Proteome of lymph node CD8+ T cells from vehicle-treated, CD4-depleted HLA-B*57:01 transgenic mice [1-295 of 8284]

Carriers of the human HLA class I allele B*57:01 can develop a severe hypersensitivity reaction to abacavir, an HIV reverse transcriptase inhibitor that binds in the peptide-binding groove of this HLA molecule and alters the self-peptides it presents. These mice express a human-mouse chimeric HLA-B*57:01 and were depleted of CD4+ T cells, which otherwise restrain the CD8+ T cell response. The mice received vehicle only, and CD8+ T cells were isolated from their lymph nodes for whole-cell proteomics.

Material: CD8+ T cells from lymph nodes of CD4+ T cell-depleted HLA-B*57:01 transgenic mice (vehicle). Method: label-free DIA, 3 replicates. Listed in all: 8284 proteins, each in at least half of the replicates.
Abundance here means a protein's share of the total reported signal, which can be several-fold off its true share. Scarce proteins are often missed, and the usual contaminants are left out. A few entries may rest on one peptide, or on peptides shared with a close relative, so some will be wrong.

gene,protein name,amount (%)
H4c1,Histone H4,16
H2ax,Histone H2AX,9.2
Hist2h2aa1,Histone H2A type 2-A,6.2
H1-3,Histone H1.3,6.1
H3c1/H3c2,Histone H3.1,3
H2bc3,Histone H2B type 1-B,2.3
Actb,"Actin, cytoplasmic 1",1.4
Rps27a,Ubiquitin-ribosomal protein eS31 fusion protein,1.1
Eef1a1,Elongation factor 1-alpha 1,1
Gapdh,Glyceraldehyde-3-phosphate dehydrogenase,0.9
Ywhaz,14-3-3 protein zeta/delta,0.5
Hnrnpa2b1,Heterogeneous nuclear ribonucleoproteins A2/B1,0.45
Coro1a,Coronin-1A,0.43
Mif,Macrophage migration inhibitory factor,0.38
Ppia,Peptidyl-prolyl cis-trans isomerase A,0.35
Rac1,Ras-related C3 botulinum toxin substrate 1,0.35
Myl12b,Myosin regulatory light chain 12B,0.35
Lcp1,Plastin-2,0.34
Atp5f1a,"ATP synthase F(1) complex subunit alpha, mitochondrial",0.33
Pfn1,Profilin-1,0.3
Hspa8,Heat shock cognate 71 kDa protein,0.29
Cotl1,Coactosin-like protein,0.29
Atp5f1b,"ATP synthase F(1) complex catalytic subunit beta, mitochondrial",0.28
Anxa6,Annexin A6,0.28
Mdh1,"Malate dehydrogenase, cytoplasmic",0.27
Arpc4,Actin-related protein 2/3 complex subunit 4,0.26
Banf1,Barrier-to-autointegration factor,0.24
Eno1,Alpha-enolase,0.24
Calm1/Calm2/Calm3,Calmodulin-1,0.23
Slc25a5,ADP/ATP translocase 2,0.22
Vim,Vimentin,0.22
H1-5,Histone H1.5,0.22
Macroh2a1,Core histone macro-H2A.1,0.22
Hnrnpa3,Heterogeneous nuclear ribonucleoprotein A3,0.21
Psme1,Proteasome activator complex subunit 1,0.21
Hsp90ab1,Heat shock protein HSP 90-beta,0.21
Rps18,Small ribosomal subunit protein uS13,0.2
Hspe1,"10 kDa heat shock protein, mitochondrial",0.2
Prdx1,Peroxiredoxin-1,0.2
Anp32b,Acidic leucine-rich nuclear phosphoprotein 32 family member B,0.2
Mtco2,Cytochrome c oxidase subunit 2,0.19
Arhgdia,Rho GDP-dissociation inhibitor 1,0.19
Lmnb1,Lamin-B1,0.19
Nme1,Nucleoside diphosphate kinase A,0.19
Anp32a,Acidic leucine-rich nuclear phosphoprotein 32 family member A,0.18
Srsf5,Serine/arginine-rich splicing factor 5,0.18
Pcbp1,Poly(rC)-binding protein 1,0.18
Pkm,Pyruvate kinase PKM,0.17
Npm1,Nucleophosmin,0.17
Rpl27,Large ribosomal subunit protein eL27,0.17
Rps15a,Small ribosomal subunit protein uS8,0.17
Msn,Moesin,0.17
Ldha,L-lactate dehydrogenase A chain,0.17
Mdh2,"Malate dehydrogenase, mitochondrial",0.16
Tkt,Transketolase,0.16
Eef2,Elongation factor 2,0.16
H1-4,Histone H1.4,0.15
Ddx17,Probable ATP-dependent RNA helicase DDX17,0.15
Cox5a,"Cytochrome c oxidase subunit 5A, mitochondrial",0.15
Rpl7,Large ribosomal subunit protein uL30,0.15
Arf1,ADP-ribosylation factor 1,0.15
Cfl1,Cofilin-1,0.14
Sfpq,"Splicing factor, proline- and glutamine-rich",0.14
Rps3,Small ribosomal subunit protein uS3,0.14
Gimap4,GTPase IMAP family member 4,0.14
Rab35,Ras-related protein Rab-35,0.14
Rhoa,Transforming protein RhoA,0.14
Rpl13,Large ribosomal subunit protein eL13,0.13
Rpl11,Large ribosomal subunit protein uL5,0.13
Myh9,Myosin-9,0.13
Ncl,Nucleolin,0.13
Hnrnpd,Heterogeneous nuclear ribonucleoprotein D0,0.13
Tagln2,Transgelin-2,0.13
Ahcy,Adenosylhomocysteinase,0.13
Srsf3,Serine/arginine-rich splicing factor 3,0.13
Cap1,Adenylyl cyclase-associated protein 1,0.12
Akr1b1,Aldo-keto reductase family 1 member B1,0.12
Tuba4a,Tubulin alpha-4A chain,0.12
Rps20,Small ribosomal subunit protein uS10,0.12
Myl6,Myosin light polypeptide 6,0.12
Set,Protein SET,0.12
Rpl12,Large ribosomal subunit protein uL11,0.12
Snrpd3,Small nuclear ribonucleoprotein Sm D3,0.12
Sod1,Superoxide dismutase [Cu-Zn],0.12
Snrpe,Small nuclear ribonucleoprotein E,0.12
Srsf1,Serine/arginine-rich splicing factor 1,0.11
Rpl36,Large ribosomal subunit protein eL36,0.11
Arpc2,Actin-related protein 2/3 complex subunit 2,0.11
Rpl19,Large ribosomal subunit protein eL19,0.11
Rpl22,Large ribosomal subunit protein eL22,0.11
Arhgdib,Rho GDP-dissociation inhibitor 2,0.11
Fbl,rRNA 2'-O-methyltransferase fibrillarin,0.1
Rps9,Small ribosomal subunit protein uS4,0.1
Wdr1,WD repeat-containing protein 1,0.1
Rps4x,Small ribosomal subunit protein eS4,0.1
Capzb,F-actin-capping protein subunit beta,0.1
Rpl7a,Large ribosomal subunit protein eL8,0.1
Hnrnpf,Heterogeneous nuclear ribonucleoprotein F,0.1
Ptbp1,Polypyrimidine tract-binding protein 1,0.098
Actn4,Alpha-actinin-4,0.097
Tmpo,"Lamina-associated polypeptide 2, isoforms alpha/zeta",0.097
Calr,Calreticulin,0.097
Hnrnpu,Heterogeneous nuclear ribonucleoprotein U,0.096
Ptma,Prothymosin alpha,0.096
Rpl13a,Large ribosomal subunit protein uL13,0.095
Gnai2,Guanine nucleotide-binding protein G(i) subunit alpha-2,0.095
Tpm3,Tropomyosin alpha-3 chain,0.095
Lbr,Delta(14)-sterol reductase LBR,0.095
Rpl38,Large ribosomal subunit protein eL38,0.093
Samhd1,Deoxynucleoside triphosphate triphosphohydrolase SAMHD1,0.092
Hnrnpm,Heterogeneous nuclear ribonucleoprotein M,0.092
Rcc2,Protein RCC2,0.091
Pdia3,Protein disulfide-isomerase A3,0.09
Tubb5,Tubulin beta-5 chain,0.09
Rps3a,Small ribosomal subunit protein eS1,0.09
Srsf7,Serine/arginine-rich splicing factor 7,0.089
Rpl10a,Large ribosomal subunit protein uL1,0.089
Hnrnpc,Heterogeneous nuclear ribonucleoproteins C1/C2,0.089
Hmgb2,High mobility group protein B2,0.088
Tpm1,Tropomyosin alpha-1 chain,0.088
Rps7,Small ribosomal subunit protein eS7,0.088
Rps14,Small ribosomal subunit protein uS11,0.086
Rpsa,Small ribosomal subunit protein uS2,0.086
Rpl6,Large ribosomal subunit protein eL6,0.084
Rpl9,Large ribosomal subunit protein uL6,0.083
Rack1,Small ribosomal subunit protein RACK1,0.082
Rpl18,Large ribosomal subunit protein eL18,0.082
Rps2,Small ribosomal subunit protein uS5,0.081
Sri,Sorcin,0.081
Taldo1,Transaldolase,0.08
Rps8,Small ribosomal subunit protein eS8,0.079
Cox7c,"Cytochrome c oxidase subunit 7C, mitochondrial",0.078
Rpl15,Large ribosomal subunit protein eL15,0.077
Lsp1,Lymphocyte-specific protein 1,0.077
Eif4a3,Eukaryotic initiation factor 4A-III,0.077
Rps13,Small ribosomal subunit protein uS15,0.077
Pebp1,Phosphatidylethanolamine-binding protein 1,0.076
Ptprc,Receptor-type tyrosine-protein phosphatase C,0.075
Nono,Non-POU domain-containing octamer-binding protein,0.075
Aldoa,Fructose-bisphosphate aldolase A,0.075
Lasp1,LIM and SH3 domain protein 1,0.075
Arpc5,Actin-related protein 2/3 complex subunit 5,0.074
Rpl3,Large ribosomal subunit protein uL3,0.073
Nt5c,"5'(3')-deoxyribonucleotidase, cytosolic type",0.073
Got2,"Aspartate aminotransferase, mitochondrial",0.072
H2-D1,"H-2 class I histocompatibility antigen, D-B alpha chain",0.072
Rpl23,Large ribosomal subunit protein uL14,0.071
Rpl8,Large ribosomal subunit protein uL2,0.07
Hint1,Adenosine 5'-monophosphoramidase HINT1,0.07
Slc25a3,Solute carrier family 25 member 3,0.07
Actr2,Actin-related protein 2,0.069
Hsp90b1,Endoplasmin,0.068
Prdx6,Peroxiredoxin-6,0.068
Rap1a,Ras-related protein Rap-1A,0.068
Ptprcap,Protein tyrosine phosphatase receptor type C-associated protein,0.067
Ndufa4,Cytochrome c oxidase subunit NDUFA4,0.067
Rps5,Small ribosomal subunit protein uS7,0.067
Rps19,Small ribosomal subunit protein eS19,0.066
Rps27l,Small ribosomal subunit protein eS27-like,0.064
Pgk1,Phosphoglycerate kinase 1,0.064
Rpl4,Large ribosomal subunit protein uL4,0.063
Rpl35a,Large ribosomal subunit protein eL33,0.063
Pcbp3,Poly(rC)-binding protein 3,0.063
Nop56,Nucleolar protein 56,0.062
Thy1,Thy-1 membrane glycoprotein,0.062
Lta4h,Leukotriene A-4 hydrolase,0.061
Ddx5,Probable ATP-dependent RNA helicase DDX5,0.061
Uba1,Ubiquitin-like modifier-activating enzyme 1,0.061
Lgals1,Galectin-1,0.061
Cbx3,Chromobox protein homolog 3,0.06
Clic1,Chloride intracellular channel protein 1,0.06
Hspd1,"60 kDa heat shock protein, mitochondrial",0.06
Hsp90aa1,Heat shock protein HSP 90-alpha,0.059
Atp5mf,"ATP synthase F(0) complex subunit f, mitochondrial",0.059
Hnrnpl,Heterogeneous nuclear ribonucleoprotein L,0.059
Tpi1,Triosephosphate isomerase,0.058
Rpl14,Large ribosomal subunit protein eL14,0.057
Psma4,Proteasome subunit alpha type-4,0.057
Elavl1,ELAV-like protein 1,0.057
Aldh16a1,Aldehyde dehydrogenase family 16 member A1,0.056
Cct3,T-complex protein 1 subunit gamma,0.056
Sub1,Activated RNA polymerase II transcriptional coactivator p15,0.055
Uqcrc1,"Cytochrome b-c1 complex subunit 1, mitochondrial",0.055
Anxa5,Annexin A5,0.055
Rps16,Small ribosomal subunit protein uS9,0.055
H2az1/H2az2,Histone H2A.Z,0.055
Ube2n,Ubiquitin-conjugating enzyme E2 N,0.055
Stat1,Signal transducer and activator of transcription 1,0.055
Ewsr1,RNA-binding protein EWS,0.054
Rpl31,Large ribosomal subunit protein eL31,0.054
Sptan1,"Spectrin alpha chain, non-erythrocytic 1",0.053
Prdx3,"Thioredoxin-dependent peroxide reductase, mitochondrial",0.052
Cs,"Citrate synthase, mitochondrial",0.052
Ptbp2,Polypyrimidine tract-binding protein 2,0.052
Ywhah,14-3-3 protein eta,0.052
Ddx39b,Spliceosome RNA helicase Ddx39b,0.052
Sfxn3,Sideroflexin-3,0.052
Ywhab,14-3-3 protein beta/alpha,0.051
Stip1,Stress-induced-phosphoprotein 1,0.051
Hdgf,Hepatoma-derived growth factor,0.05
Nme2,Nucleoside diphosphate kinase B,0.05
Hnrnpab,Heterogeneous nuclear ribonucleoprotein A/B,0.05
Hnrnpk,Heterogeneous nuclear ribonucleoprotein K,0.049
Snrpd2,Small nuclear ribonucleoprotein Sm D2,0.049
Phb1,Prohibitin 1,0.049
Rpl27a,Large ribosomal subunit protein uL15,0.049
Cnn2,Calponin-2,0.048
S100a11,Protein S100-A11,0.048
Ube2v1,Ubiquitin-conjugating enzyme E2 variant 1,0.048
Sdha,"Succinate dehydrogenase [ubiquinone] flavoprotein subunit, mitochondrial",0.048
Gar1,H/ACA ribonucleoprotein complex subunit 1,0.048
Rbmxl1,"RNA binding motif protein, X-linked-like-1",0.048
Aco2,"Aconitate hydratase, mitochondrial",0.048
H2bc21,Histone H2B type 2-E,0.048
Uqcrfs1,"Cytochrome b-c1 complex subunit Rieske, mitochondrial",0.047
Fermt3,Fermitin family homolog 3,0.047
Actn1,Alpha-actinin-1,0.047
Psme2,Proteasome activator complex subunit 2,0.046
Prdx2,Peroxiredoxin-2,0.046
Vcp,Transitional endoplasmic reticulum ATPase,0.046
Esyt1,Extended synaptotagmin-1,0.046
Psmb1,Proteasome subunit beta type-1,0.045
Ran,GTP-binding nuclear protein Ran,0.044
Psma1,Proteasome subunit alpha type-1,0.044
Dkc1,H/ACA ribonucleoprotein complex subunit DKC1,0.044
Acaa2,"3-ketoacyl-CoA thiolase, mitochondrial",0.044
Slc9a8,Sodium/hydrogen exchanger 8,0.044
Cycs,"Cytochrome c, somatic",0.043
B2m,Beta-2-microglobulin,0.043
Psmb8,Proteasome subunit beta type-8,0.043
Glud1,"Glutamate dehydrogenase 1, mitochondrial",0.043
H2-Q8,"H-2 class I histocompatibility antigen, Q8 alpha chain",0.043
U2af2,Splicing factor U2AF 65 kDa subunit,0.043
Tbca,Tubulin-specific chaperone A,0.042
Srsf2,Serine/arginine-rich splicing factor 2,0.042
Cyc1,"Cytochrome c1, heme protein, mitochondrial",0.042
Ddx21,Nucleolar RNA helicase 2,0.042
Cltc,Clathrin heavy chain 1,0.042
Sf1,Splicing factor 1,0.042
Pyhin1,Pyrin and HIN domain-containing protein 1,0.042
Rps25,Small ribosomal subunit protein eS25,0.042
Rps12,Small ribosomal subunit protein eS12,0.042
Ppib,Peptidyl-prolyl cis-trans isomerase B,0.041
Hspa9,"Stress-70 protein, mitochondrial",0.041
Cbr1,Carbonyl reductase [NADPH] 1,0.041
Nherf1,Na(+)/H(+) exchange regulatory cofactor NHE-RF1,0.041
Lsm3,U6 snRNA-associated Sm-like protein LSm3,0.04
Ssb,Lupus La protein homolog,0.04
Rplp0,Large ribosomal subunit protein uL10,0.04
Vdac2,Non-selective voltage-gated ion channel VDAC2,0.04
Serbp1,SERPINE1 mRNA-binding protein 1,0.039
Ptpn6,Tyrosine-protein phosphatase non-receptor type 6,0.039
Eef1b,Elongation factor 1-beta,0.039
Ppp2r1a,Serine/threonine-protein phosphatase 2A 65 kDa regulatory subunit A alpha isoform,0.039
Rpl24,Large ribosomal subunit protein eL24,0.039
Celf2,CUGBP Elav-like family member 2,0.039
Dek,Protein DEK,0.039
Psma3,Proteasome subunit alpha type-3,0.039
Rpl5,Large ribosomal subunit protein uL18,0.039
Hnrnpa0,Heterogeneous nuclear ribonucleoprotein A0,0.039
Mns1,Meiosis-specific nuclear structural protein 1,0.039
Psma6,Proteasome subunit alpha type-6,0.039
Arpc3,Actin-related protein 2/3 complex subunit 3,0.038
Acat1,"Acetyl-CoA acetyltransferase, mitochondrial",0.038
Cox5b,"Cytochrome c oxidase subunit 5B, mitochondrial",0.038
Uqcrc2,"Cytochrome b-c1 complex subunit 2, mitochondrial",0.038
Cct4,T-complex protein 1 subunit delta,0.038
Rab5c,Ras-related protein Rab-5C,0.038
Thumpd1,THUMP domain-containing protein 1,0.038
Flna,Filamin-A,0.038
Iqgap1,Ras GTPase-activating-like protein IQGAP1,0.038
Sp100,Nuclear autoantigen Sp-100,0.038
Khsrp,Far upstream element-binding protein 2,0.038
Dpy30,Protein dpy-30 homolog,0.038
Cct8,T-complex protein 1 subunit theta,0.038
Snrpb,Small nuclear ribonucleoprotein-associated protein B,0.037
Dpysl2,Dihydropyrimidinase-related protein 2,0.037
Kpnb1,Importin subunit beta-1,0.037
Syncrip,Heterogeneous nuclear ribonucleoprotein Q,0.037
Tcp1,T-complex protein 1 subunit alpha,0.037
Sap18,Histone deacetylase complex subunit SAP18,0.037
Nhp2,H/ACA ribonucleoprotein complex subunit 2,0.037
Cox4i1,"Cytochrome c oxidase subunit 4 isoform 1, mitochondrial",0.037
Ranbp1,Ran-specific GTPase-activating protein,0.037
Atp5po,"ATP synthase peripheral stalk subunit OSCP, mitochondrial",0.036
Cpa3,Mast cell carboxypeptidase A,0.036
Ywhaq,14-3-3 protein theta,0.036
Txn,Thioredoxin,0.036
Canx,Calnexin,0.036
Actr3,Actin-related protein 3,0.036
Ezr,Ezrin,0.036
Snrnp70,U1 small nuclear ribonucleoprotein 70 kDa,0.036
Cd8b,T-cell surface glycoprotein CD8 beta chain,0.036
Prdx5,"Peroxiredoxin-5, mitochondrial",0.036
Esd,S-formylglutathione hydrolase,0.036

Core and linker histones are the most intense rows, as expected for small lymphocytes with a large nucleus and little cytoplasm. Leukocyte-specific cytoskeletal proteins such as coronin-1A and plastin-2 rank near the top, alongside actin, glycolytic enzymes and other housekeeping proteins.